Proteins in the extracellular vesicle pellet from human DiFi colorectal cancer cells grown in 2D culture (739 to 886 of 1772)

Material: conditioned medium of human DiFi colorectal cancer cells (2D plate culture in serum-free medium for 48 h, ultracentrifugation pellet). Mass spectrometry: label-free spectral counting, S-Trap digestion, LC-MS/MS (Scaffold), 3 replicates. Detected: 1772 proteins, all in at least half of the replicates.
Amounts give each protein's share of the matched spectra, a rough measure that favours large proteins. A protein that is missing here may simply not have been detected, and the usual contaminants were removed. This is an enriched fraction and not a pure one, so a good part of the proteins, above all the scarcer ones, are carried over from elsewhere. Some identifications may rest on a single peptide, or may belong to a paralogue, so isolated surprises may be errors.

- SEC16A — 0.031%, annotated in: endoplasmic reticulum and Golgi
- DCK — 0.031%, annotated in: nucleus
- TALDO1 — 0.031%, annotated in: nucleus and cytoplasm
- PTGES3 — 0.031%, annotated in: cytoplasm
- HNRNPR — 0.031%, annotated in: nucleus and microsome
- NPM1 — 0.031%, annotated in: nucleus and nucleolus
- MMS19 — 0.031%, annotated in: nucleus and cytoplasm
- GOLPH3 — 0.031%, annotated in: Golgi and mitochondrion
- TOP2A — 0.031%, annotated in: cytoplasm and nucleus
- TUBGCP2 — 0.031%, annotated in: cytoplasm and cytoskeleton
- TOMM70 — 0.031%, annotated in: mitochondrion
- PPP4C — 0.031%, annotated in: cytoplasm and nucleus
- ACO1 — 0.031%, annotated in: cytoplasm and cytosol
- GSTP1 — 0.031%, annotated in: cytoplasm and mitochondrion
- POLR1C — 0.031%, annotated in: nucleus and nucleolus
- COPS2 — 0.031%, annotated in: cytoplasm and nucleus
- IPO4 — 0.031%, annotated in: cytoplasm and nucleus
- FAM234A — 0.031%, annotated in: membrane
- RPS23 — 0.031%, annotated in: cytoplasm and cytosol
- KRAS — 0.03%, annotated in: cell membrane and endomembrane system
- FARP1 — 0.03%, annotated in: cell membrane and synapse
- STARD10 — 0.03%, annotated in: cell projection and cilium
- LAMB3 — 0.03%, annotated in: secreted and extracellular space
- LSS — 0.03%, annotated in: endoplasmic reticulum
- TLN2 — 0.03%, annotated in: cytoplasm and cell junction
- RHOG — 0.03%, annotated in: cell membrane
- RPL18 — 0.03%, annotated in: cytoplasm and cytosol
- NEU1 — 0.03%, annotated in: lysosome and cell membrane
- UGP2 — 0.03%, annotated in: cytoplasm
- NUP155 — 0.03%, annotated in: nucleus and nuclear pore complex
- DPP9 — 0.03%, annotated in: cytoplasm and cytosol
- RPL14 — 0.03%, annotated in: cytoplasm
- ITCH — 0.03%, annotated in: cell membrane and cytoplasm
- SLC39A10 — 0.03%, annotated in: cell membrane and apical cell membrane
- M6PR — 0.03%, annotated in: lysosome
- KLC1 — 0.03%, annotated in: cell projection and growth cone
- TMPRSS4 — 0.03%, annotated in: cell membrane and secreted
- WDR33 — 0.03%, annotated in: nucleus
- EEF1E1 — 0.03%, annotated in: cytoplasm and cytosol
- FKBP4 — 0.03%, annotated in: cytoplasm and cytosol
- RPL30 — 0.03%, annotated in: cytoplasm
- GSK3B — 0.03%, annotated in: cytoplasm and nucleus
- CD276 — 0.03%, annotated in: membrane
- MAPK13 — 0.03%
- DIP2A — 0.03%, annotated in: cell membrane and mitochondrion
- MAPK1 — 0.03%, annotated in: cytoplasm and cytoskeleton
- TRIM25 — 0.029%, annotated in: cytoplasm and stress granule
- UTP4 — 0.029%, annotated in: nucleus and nucleolus
- TUBGCP3 — 0.029%, annotated in: cytoplasm and cytoskeleton
- ACOT7 — 0.029%, annotated in: cytoplasm and cytosol
- LMNA — 0.029%, annotated in: nucleus and nucleoplasm
- INF2 — 0.029%, annotated in: cytoplasm and perinuclear region
- ATP1B3 — 0.029%, annotated in: apical cell membrane and basolateral cell membrane
- OPA1 — 0.029%, annotated in: mitochondrion
- NEDD4L — 0.029%, annotated in: cytoplasm and Golgi
- PLS1 — 0.029%, annotated in: cytoplasm and cell projection
- PFAS — 0.029%, annotated in: cytoplasm
- TOR3A — 0.029%, annotated in: cytoplasm and endoplasmic reticulum
- CARM1 — 0.029%, annotated in: nucleus and cytoplasm
- RO60 — 0.028%, annotated in: cytoplasm
- SEMA3A — 0.028%, annotated in: secreted
- EEF1B2 — 0.028%
- RPL13 — 0.028%, annotated in: cytoplasm
- ELP1 — 0.028%, annotated in: cytoplasm and nucleus
- SF3B6 — 0.028%, annotated in: nucleus
- ARPC4 — 0.028%, annotated in: cytoplasm and cytoskeleton
- CTSA — 0.028%, annotated in: lysosome
- UXS1 — 0.028%, annotated in: Golgi
- ATP6AP2 — 0.028%, annotated in: endoplasmic reticulum and lysosome
- EPB41L4B — 0.028%, annotated in: cytoplasm and cell junction
- SUPT5H — 0.028%, annotated in: nucleus
- GMPPB — 0.028%, annotated in: cytoplasm
- AKR1C1 — 0.028%, annotated in: cytoplasm and cytosol
- PLPP2 — 0.028%, annotated in: membrane and cell membrane
- SCARB1 — 0.028%, annotated in: cell membrane and membrane
- SLC38A2 — 0.028%, annotated in: cell membrane
- PRPSAP1 — 0.028%
- QPCT — 0.028%, annotated in: secreted
- ST3GAL4 — 0.028%, annotated in: Golgi and secreted
- TOLLIP — 0.028%, annotated in: cytoplasm and endosome
- DAG1 — 0.028%, annotated in: secreted and extracellular space
- DNM1L — 0.027%, annotated in: cytoplasm and cytosol
- CCAR2 — 0.027%, annotated in: nucleus and cytoplasm
- ATP5F1A — 0.027%, annotated in: mitochondrion and cell membrane
- RRAS — 0.027%, annotated in: cell membrane
- HCFC1 — 0.027%, annotated in: cytoplasm and nucleus
- MMP11 — 0.027%, annotated in: secreted and extracellular space
- TNPO2 — 0.027%, annotated in: cytoplasm and nucleus
- STRN — 0.027%, annotated in: cytoplasm and membrane
- B3GNT3 — 0.027%, annotated in: Golgi
- KHDRBS1 — 0.027%, annotated in: nucleus and cytoplasm
- RPS27 — 0.027%, annotated in: cytoplasm and nucleus
- CAPZB — 0.027%, annotated in: cytoplasm and cytoskeleton
- NSUN2 — 0.027%, annotated in: nucleus and nucleolus
- RPL27 — 0.027%, annotated in: cytoplasm and cytosol
- PSME2 — 0.027%
- RPS13 — 0.027%, annotated in: cytoplasm and nucleus
- HPRT1 — 0.027%, annotated in: cytoplasm
- VASP — 0.027%, annotated in: cytoplasm and cytoskeleton
- EPS8L3 — 0.027%, annotated in: cytoplasm
- PGAM1 — 0.027%
- ANKH — 0.027%, annotated in: cell membrane
- WDFY1 — 0.027%, annotated in: early endosome
- SYPL1 — 0.027%, annotated in: cytoplasmic vesicle membrane and melanosome
- AP3D1 — 0.027%, annotated in: cytoplasm and Golgi
- IARS2 — 0.026%, annotated in: mitochondrion
- DHX36 — 0.026%, annotated in: nucleus and cytoplasm
- PLBD1 — 0.026%, annotated in: lysosome
- NUP188 — 0.026%, annotated in: nucleus and nuclear pore complex
- MVB12A — 0.026%, annotated in: cytoplasm and nucleus
- HLA-C — 0.026%, annotated in: cell membrane and endoplasmic reticulum
- TJP2 — 0.026%, annotated in: cell junction and adherens junction
- CD63 — 0.026%, annotated in: cell membrane and lysosome
- PTPRF — 0.026%, annotated in: membrane
- RTN4 — 0.026%, annotated in: endoplasmic reticulum and cell membrane
- HNRNPC — 0.026%, annotated in: nucleus
- NCSTN — 0.026%, annotated in: membrane and cytoplasmic vesicle membrane
- HEATR1 — 0.026%, annotated in: nucleus and nucleolus
- KPNA6 — 0.026%
- CLDN4 — 0.026%, annotated in: cell junction and tight junction
- KPNA4 — 0.025%, annotated in: cytoplasm and nucleus
- CRYL1 — 0.025%, annotated in: cytoplasm
- ABRAXAS2 — 0.025%, annotated in: cytoplasm and nucleus
- SNRPD2 — 0.025%, annotated in: cytoplasm and cytosol
- DNASE1L1 — 0.025%, annotated in: endoplasmic reticulum
- SMARCD2 — 0.025%, annotated in: nucleus
- PYGL — 0.025%, annotated in: cytoplasm and cytosol
- EMG1 — 0.025%, annotated in: nucleus and nucleolus
- SYNE2 — 0.025%, annotated in: nucleus and sarcoplasmic reticulum membrane
- RPL22 — 0.025%, annotated in: cytoplasm
- CRYBG1 — 0.025%
- GALNT2 — 0.025%, annotated in: Golgi and secreted
- SEC31A — 0.025%, annotated in: cytoplasm and cytoplasmic vesicle
- GPS1 — 0.025%, annotated in: cytoplasm and nucleus
- DRG1 — 0.025%, annotated in: nucleus and cytoplasm
- TPP1 — 0.025%, annotated in: lysosome and melanosome
- NUP107 — 0.025%, annotated in: nucleus and nuclear pore complex
- SPR — 0.025%, annotated in: cytoplasm
- ATR — 0.025%, annotated in: nucleus and chromosome
- XRN2 — 0.025%, annotated in: nucleus and nucleolus
- NUDCD1 — 0.025%, annotated in: cytoplasm and nucleus
- NPLOC4 — 0.025%, annotated in: cytoplasm and cytosol
- GAA — 0.025%, annotated in: lysosome
- LAMA3 — 0.025%, annotated in: secreted and extracellular space
- COPE — 0.025%, annotated in: cytoplasm and Golgi
- APEX1 — 0.024%, annotated in: nucleus and nucleolus
- POLR1B — 0.024%, annotated in: nucleus and nucleolus
- FCSK — 0.024%